Title: Sus scrofa XP_020922505.1 glycylpeptide N-tetradecanoyltransferase 1

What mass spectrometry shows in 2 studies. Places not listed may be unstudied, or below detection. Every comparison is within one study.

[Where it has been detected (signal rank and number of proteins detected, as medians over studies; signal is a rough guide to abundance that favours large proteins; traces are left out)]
- skeletal muscle (thigh): #1000 of 1700 (1 study)
- skeletal muscle (upper arm): #990 of 1600 (1 study)
- muscle satellite cells: #1500 of 2700 (1 study)